# Hypothalamic metabolites in male C57BL/6J mice on high-fat diet versus chow

Male C57BL/6J mice were fed either standard chow or a 60%-fat diet for six weeks, starting at six weeks of age. Hypothalamus extracts were profiled by targeted HILIC LC-MS. The hypothalamus controls feeding and energy balance and responds to insulin and other metabolic signals.

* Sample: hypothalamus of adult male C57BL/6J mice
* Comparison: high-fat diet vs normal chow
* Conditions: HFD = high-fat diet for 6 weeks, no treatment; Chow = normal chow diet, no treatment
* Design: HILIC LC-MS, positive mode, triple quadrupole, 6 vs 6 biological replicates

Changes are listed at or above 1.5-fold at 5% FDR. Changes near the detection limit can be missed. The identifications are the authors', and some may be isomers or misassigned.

Of 110 compounds compared, 1 was higher and 1 lower in “HFD” than in “Chow”.

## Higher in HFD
name,factor,replicates_agreeing
CAR 10:2,6.1×,6/6

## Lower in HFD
name,factor,replicates_agreeing
Hydroxyproline,1.6×,6/6

Decadienoylcarnitine (CAR 10:2), a medium-chain acylcarnitine from fatty acid oxidation, is among the faintest signals in chow hypothalamus. Its large fold change therefore starts from a low baseline. Hydroxyproline falls.